**Ccdc63 – Coiled-coil domain-containing protein 63 in Mus musculus [Q8CDV6]**

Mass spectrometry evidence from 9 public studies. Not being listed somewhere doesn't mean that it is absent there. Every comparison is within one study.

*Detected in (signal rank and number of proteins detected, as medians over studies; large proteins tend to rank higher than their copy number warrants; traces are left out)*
• sperm | rank 560 of 4600 (2 studies, 420 to 700)
• testis | rank 3300 of 5900 (3 studies, 660 to 4200)
• striatum | rank 3800 of 7800 (1 study)
• NIH-3T3 cells | rank 3700 of 5700 (1 study)
• round spermatids | rank 4300 of 7000 (1 study)

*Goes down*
• sperm from the cauda epididymis of 8-week-old male mice; Tmem232 knockout vs wild type: 2.5-fold (n=3)